Taf1b (TATA box-binding protein-associated factor RNA polymerase I subunit B) in Mus musculus

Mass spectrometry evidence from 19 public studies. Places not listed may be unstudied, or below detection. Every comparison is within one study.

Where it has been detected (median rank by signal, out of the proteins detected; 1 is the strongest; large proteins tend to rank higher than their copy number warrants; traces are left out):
retinal progenitor cells; #2500 of 4700 (1 study)
embryonic fibroblasts; #4400 of 9000 (1 study)
CD8+ T cells; #4600 of 7300 (2 studies, 4500 to 4800)
embryonic stem cells; #4400 of 6600 (6 studies, 2800 to 5500)
pluripotent stem cells; #4500 of 7000 (1 study)
IMG microglial cells; #5000 of 8300 (1 study)

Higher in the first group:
activated vs naive [primary B cells from mouse lymph nodes]: 2.3-fold (n=3)
LPS and IL-4 (24 h) vs naive [CD19+ B cells sorted from lymph nodes of adult C57BL/6 mice]: 1.7-fold (n=3)
anti-CD40 + IL-4 (40 h) vs naive [B cells purified from lymph nodes of adult C57BL/6 mice]: 2.1-fold (n=3)
anti-IgM (40 h) vs naive [B cells purified from lymph nodes of adult C57BL/6 mice]: 2-fold (n=3)
anti-IgM + anti-CD40 (40 h) vs naive [B cells purified from lymph nodes of adult C57BL/6 mice]: 2.8-fold (n=3)
anti-IgM + anti-CD40 + IL-4 (40 h) vs naive [B cells purified from lymph nodes of adult C57BL/6 mice]: 2.8-fold (n=3)
anti-IgM + IL-4 (40 h) vs naive [B cells purified from lymph nodes of adult C57BL/6 mice]: 2.5-fold (n=3)
Usp30 knockout vs wild type, both restimulated with anti-CD3 for 4.5 h plus cycloheximide [in vitro activated cytotoxic T lymphocytes from mouse, maintained in IL-2]: 1.6-fold (n=4)
Ndufs4 knockout vs non-targeting control [allograft tumors of mouse melanoma cells grown in C57BL/6 mice]: 1.3-fold (n=4)
Psmb7 knockout vs ROSA control knockout, untreated [RAW264.7-Dox-Cas9 mouse macrophage cells with Cas9 induced by doxycycline]: 1.8-fold (n=3)

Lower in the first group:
early diplotene vs late pachytene spermatocytes [sorted male germ cells from mouse testis]: 1.5-fold (n=3)

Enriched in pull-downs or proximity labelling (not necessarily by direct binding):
C15-TurboID proximity labeling vs 802-TurboID control [streptavidin pull-downs from mouse cells expressing ectromelia virus C15 protein constructs]: quantified only in Turbo-C15 (n=5)
Biotin-pd7SK pull-down vs scrambled Biotin-scr control [streptavidin pull-downs with biotinylated RNA oligonucleotides from lysate of mouse NSC-34 cells]: quantified only in 7SK pull-down (n=3)